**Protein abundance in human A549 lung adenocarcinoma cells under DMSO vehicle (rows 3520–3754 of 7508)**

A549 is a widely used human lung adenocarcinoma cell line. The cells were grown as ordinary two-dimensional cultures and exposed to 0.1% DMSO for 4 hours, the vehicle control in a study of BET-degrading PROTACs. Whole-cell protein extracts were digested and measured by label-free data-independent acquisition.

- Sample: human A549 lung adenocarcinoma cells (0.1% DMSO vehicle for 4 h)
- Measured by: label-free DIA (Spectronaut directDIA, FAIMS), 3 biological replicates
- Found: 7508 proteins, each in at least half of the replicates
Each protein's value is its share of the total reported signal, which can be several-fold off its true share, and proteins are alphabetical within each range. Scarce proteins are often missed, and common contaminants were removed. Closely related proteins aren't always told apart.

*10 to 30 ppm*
- AAMP, Angio-associated migratory cell protein
- ABCB7, Iron-sulfur clusters transporter ABCB7, mitochondrial
- ACOT2, Acyl-coenzyme A thioesterase 2, mitochondrial
- ACSF2, Medium-chain acyl-CoA ligase ACSF2, mitochondrial
- AGPAT5, 1-acyl-sn-glycerol-3-phosphate acyltransferase epsilon
- ANP32E, Acidic leucine-rich nuclear phosphoprotein 32 family member E
- ANXA10, Annexin A10
- AP1S2, AP-1 complex subunit sigma-2
- AP4S1, AP-4 complex subunit sigma-1
- APP, Amyloid-beta precursor protein
- APPL2, DCC-interacting protein 13-beta
- ARHGEF18, Rho guanine nucleotide exchange factor 18
- ASAP1, Arf-GAP with SH3 domain, ANK repeat and PH domain-containing protein 1
- ATP2C1, Calcium-transporting ATPase type 2C member 1
- ATP6V0A2, V-type proton ATPase 116 kDa subunit a 2
- ATP6V1F, V-type proton ATPase subunit F
- B4GALT7, Beta-1,4-galactosyltransferase 7
- BECN1, Beclin-1
- C3, Complement C3
- CAMSAP2, Calmodulin-regulated spectrin-associated protein 2
- CARMIL1, F-actin-uncapping protein LRRC16A
- CASP3, Caspase-3
- CBR3, Carbonyl reductase [NADPH] 3
- CD46, Membrane cofactor protein
- CDC34, Ubiquitin-conjugating enzyme E2 R1
- CDH17, Cadherin-17
- CDK12, Cyclin-dependent kinase 12
- CDK4, Cyclin-dependent kinase 4
- CDKAL1, Threonylcarbamoyladenosine tRNA methylthiotransferase
- CFH, Complement factor H
- CHD1L, Chromodomain-helicase-DNA-binding protein 1-like
- CHD3, Chromodomain-helicase-DNA-binding protein 3
- CIP2A, Protein CIP2A
- CLASP1, CLIP-associating protein 1
- CLCC1, Chloride channel CLIC-like protein 1
- CLCN7, H(+)/Cl(-) exchange transporter 7
- CLGN, Calmegin
- CLIP2, CAP-Gly domain-containing linker protein 2
- CMC1, COX assembly mitochondrial protein homolog
- CNOT2, CCR4-NOT transcription complex subunit 2
- COG3, Conserved oligomeric Golgi complex subunit 3
- COG8, Conserved oligomeric Golgi complex subunit 8
- COL7A1, Collagen alpha-1(VII) chain
- COMMD1, COMM domain-containing protein 1
- COQ6, Ubiquinone biosynthesis monooxygenase COQ6, mitochondrial
- COX7C, Cytochrome c oxidase subunit 7C, mitochondrial
- CPNE7, Copine-7
- CRIP2, Cysteine-rich protein 2
- CRIPT, Cysteine-rich PDZ-binding protein
- CTU2, Cytoplasmic tRNA 2-thiolation protein 2
- CUX1, Homeobox protein cut-like 1
- CWC25, Pre-mRNA-splicing factor CWC25 homolog
- DCTN5, Dynactin subunit 5
- DDX10, Probable ATP-dependent RNA helicase DDX10
- DERA, Deoxyribose-phosphate aldolase
- DHTKD1, 2-oxoadipate dehydrogenase complex component E1
- DHX16, Pre-mRNA-splicing factor ATP-dependent RNA helicase DHX16
- DOCK9, Dedicator of cytokinesis protein 9
- DPP9, Dipeptidyl peptidase 9
- DTX3L, E3 ubiquitin-protein ligase DTX3L
- EIPR1, EARP and GARP complex-interacting protein 1
- ESD, S-formylglutathione hydrolase
- EXOSC1, Exosome complex component CSL4
- FAM114A2, Protein FAM114A2
- FBXO22, F-box only protein 22
- FCF1, rRNA-processing protein FCF1 homolog
- FLYWCH2, FLYWCH family member 2
- FOXRED1, FAD-dependent oxidoreductase domain-containing protein 1
- FRMD8, FERM domain-containing protein 8
- GBP2, Guanylate-binding protein 2
- GNPAT, Dihydroxyacetone phosphate acyltransferase
- GOLPH3L, Golgi phosphoprotein 3-like
- GPAA1, GPI-anchor transamidase component GPAA1
- GUSB, Beta-glucuronidase
- HACD2, Very-long-chain (3R)-3-hydroxyacyl-CoA dehydratase 2
- HACL1, 2-hydroxyacyl-CoA lyase 1
- HDAC3, Histone deacetylase 3
- HDAC6, Protein deacetylase HDAC6
- HMGCL, Hydroxymethylglutaryl-CoA lyase, mitochondrial
- HUS1, Checkpoint protein HUS1
- ICAM1, Intercellular adhesion molecule 1
- IGSF3, Immunoglobulin superfamily member 3
- INTS1, Integrator complex subunit 1
- INTS11, Integrator complex subunit 11
- INTS7, Integrator complex subunit 7
- IPO8, Importin-8
- IRS2, Insulin receptor substrate 2
- KANK2, KN motif and ankyrin repeat domain-containing protein 2
- KDM1A, Lysine-specific histone demethylase 1A
- KIF3B, Kinesin-like protein KIF3B
- KIF4A, Chromosome-associated kinesin KIF4A
- LAMA5, Laminin subunit alpha-5
- LGALS8, Galectin-8
- LLGL1, Lethal(2) giant larvae protein homolog 1
- LRRK1, Leucine-rich repeat serine/threonine-protein kinase 1
- LTV1, Protein LTV1 homolog
- LYN, Tyrosine-protein kinase Lyn
- LYPLAL1, Lysophospholipase-like protein 1
- MBD2, Methyl-CpG-binding domain protein 2
- MED17, Mediator of RNA polymerase II transcription subunit 17
- MIGA1, Mitoguardin 1
- MLF2, Myeloid leukemia factor 2
- MORF4L2, Mortality factor 4-like protein 2
- MPDZ, Multiple PDZ domain protein
- MPHOSPH6, M-phase phosphoprotein 6
- MRPL2, Large ribosomal subunit protein uL2m
- MRPL22, Large ribosomal subunit protein uL22m
- MRPS21, Small ribosomal subunit protein bS21m
- MRPS35, Small ribosomal subunit protein mS35
- MSH3, DNA mismatch repair protein Msh3
- MTA1, Metastasis-associated protein MTA1
- MTFR1, Mitochondrial fission regulator 1
- MTG1, Mitochondrial ribosome-associated GTPase 1
- MTPAP, Poly(A) RNA polymerase, mitochondrial
- NAA40, N-alpha-acetyltransferase 40
- NDUFAF7, Protein arginine methyltransferase NDUFAF7, mitochondrial
- NDUFB1, NADH dehydrogenase [ubiquinone] 1 beta subcomplex subunit 1
- NECAP2, Adaptin ear-binding coat-associated protein 2
- NELFB, Negative elongation factor B
- NEU1, Sialidase-1
- NF1, Neurofibromin
- NFXL1, NF-X1-type zinc finger protein NFXL1
- NIBAN1, Protein Niban 1
- NOP10, H/ACA ribonucleoprotein complex subunit 3
- NR2C2AP, Nuclear receptor 2C2-associated protein
- NSMCE2, E3 SUMO-protein ligase NSE2
- NT5C3B, 7-methylguanosine phosphate-specific 5'-nucleotidase
- NUB1, NEDD8 ultimate buster 1
- NUDT4B/NUDT4, Diphosphoinositol polyphosphate phosphohydrolase NUDT4B
- OARD1, ADP-ribose glycohydrolase OARD1
- ORC5, Origin recognition complex subunit 5
- ORMDL2, ORM1-like protein 2
- ORMDL3, ORM1-like protein 3
- OSMR, Oncostatin-M-specific receptor subunit beta
- PARG, Poly(ADP-ribose) glycohydrolase
- PAWR, PRKC apoptosis WT1 regulator protein
- PCIF1, mRNA (2'-O-methyladenosine-N(6)-)-methyltransferase
- PDPR, Pyruvate dehydrogenase phosphatase regulatory subunit, mitochondrial
- PFKFB3, 6-phosphofructo-2-kinase/fructose-2,6-bisphosphatase 3
- PHKA1, Phosphorylase b kinase regulatory subunit alpha, skeletal muscle isoform
- PHPT1, 14 kDa phosphohistidine phosphatase
- PIGO, GPI ethanolamine phosphate transferase 3, catalytic subunit
- PIP4K2B, Phosphatidylinositol 5-phosphate 4-kinase type-2 beta
- PLCH1, 1-phosphatidylinositol 4,5-bisphosphate phosphodiesterase eta-1
- PLPP1, Phospholipid phosphatase 1
- PLPP2, Phospholipid phosphatase 2
- POGLUT1, Protein O-glucosyltransferase 1
- POLR2K, DNA-directed RNA polymerases I, II, and III subunit RPABC4
- POM121C, Nuclear envelope pore membrane protein POM 121C
- PPAN, Suppressor of SWI4 1 homolog
- PSMG3, Proteasome assembly chaperone 3
- PTDSS2, Phosphatidylserine synthase 2
- PYCR2, Pyrroline-5-carboxylate reductase 2
- RAB4B, Ras-related protein Rab-4B
- RABGEF1, Rab5 GDP/GTP exchange factor
- RANBP6, Ran-binding protein 6
- RAP1A, Ras-related protein Rap-1A
- RBM19, Probable RNA-binding protein 19
- RBM7, RNA-binding protein 7
- RELCH, RAB11-binding protein RELCH
- RMDN3, Regulator of microtubule dynamics protein 3
- RNF113A, E3 ubiquitin-protein ligase RNF113A
- RNF167, E3 ubiquitin-protein ligase RNF167
- RNF214, RING finger protein 214
- RNGTT, mRNA-capping enzyme
- ROCK1, Rho-associated protein kinase 1
- RPP25, Ribonuclease P protein subunit p25
- RTF2, Replication termination factor 2
- SBF2, Myotubularin-related protein 13
- SDAD1, Protein SDA1 homolog
- SELENOS, Selenoprotein S
- SENP3, Sentrin-specific protease 3
- SEPTIN6, Septin-6
- SF3B4, Splicing factor 3B subunit 4
- SIRPA, Tyrosine-protein phosphatase non-receptor type substrate 1
- SLC12A4, Solute carrier family 12 member 4
- SLC1A4, Neutral amino acid transporter A
- SLC30A1, Proton-coupled zinc antiporter SLC30A1
- SLC6A6, Sodium- and chloride-dependent taurine transporter
- SLC7A1, High affinity cationic amino acid transporter 1
- SLTM, SAFB-like transcription modulator
- SLX9, Ribosome biogenesis protein SLX9 homolog
- SMPD4, Sphingomyelin phosphodiesterase 4
- SPAST, Spastin
- SQLE, Squalene monooxygenase
- STAT6, Signal transducer and activator of transcription 6
- SYNJ2BP, Synaptojanin-2-binding protein
- SYPL1, Synaptophysin-like protein 1
- TADA3, Transcriptional adapter 3
- TAF9B, Transcription initiation factor TFIID subunit 9B
- TAOK2, Serine/threonine-protein kinase TAO2
- TBC1D2, TBC1 domain family member 2A
- TBC1D24, TBC1 domain family member 24
- TCIRG1, V-type proton ATPase 116 kDa subunit a 3
- TDP2, Tyrosyl-DNA phosphodiesterase 2
- TERF2IP, Telomeric repeat-binding factor 2-interacting protein 1
- THNSL1, Threonine synthase-like 1
- TM7SF3, Transmembrane 7 superfamily member 3
- TMEM126A, Transmembrane protein 126A
- TMEM160, Transmembrane protein 160
- TMEM177, Transmembrane protein 177
- TMEM223, Transmembrane protein 223
- TNFAIP8L3, Tumor necrosis factor alpha-induced protein 8-like protein 3
- TOM1L1, TOM1-like protein 1
- TPX2, Targeting protein for Xklp2
- TRADD, Tumor necrosis factor receptor type 1-associated DEATH domain protein
- TRAPPC2L, Trafficking protein particle complex subunit 2-like protein
- TRIM3, Tripartite motif-containing protein 3
- TRIP11, Thyroid receptor-interacting protein 11
- TRIP4, Activating signal cointegrator 1
- TSPYL1, Testis-specific Y-encoded-like protein 1
- TSPYL5, Testis-specific Y-encoded-like protein 5
- TTC13, Tetratricopeptide repeat protein 13
- TTI1, TELO2-interacting protein 1 homolog
- TXNL4A, Thioredoxin-like protein 4A
- UBE2Q1, Ubiquitin-conjugating enzyme E2 Q1
- UBE2T, Ubiquitin-conjugating enzyme E2 T
- UBE4A, Ubiquitin conjugation factor E4 A
- UEVLD, Ubiquitin-conjugating enzyme E2 variant 3
- UGGT2, UDP-glucose:glycoprotein glucosyltransferase 2
- UPF2, Regulator of nonsense transcripts 2
- UQCC1, Ubiquinol-cytochrome c reductase complex assembly factor 1
- UQCRH, Cytochrome b-c1 complex subunit 6, mitochondrial
- UTP3, Something about silencing protein 10
- VPS37A, Vacuolar protein sorting-associated protein 37A
- VPS41, Vacuolar protein sorting-associated protein 41 homolog
- VTI1B, Vesicle transport through interaction with t-SNAREs homolog 1B
- WDR44, WD repeat-containing protein 44
- WIPI2, WD repeat domain phosphoinositide-interacting protein 2
- WTAP, Pre-mRNA-splicing regulator WTAP
- XAB2, Pre-mRNA-splicing factor SYF1
- XRCC4, DNA repair protein XRCC4
- XRN1, 5'-3' exoribonuclease 1
- YAP1, Transcriptional coactivator YAP1
- YME1L1, ATP-dependent zinc metalloprotease YME1L1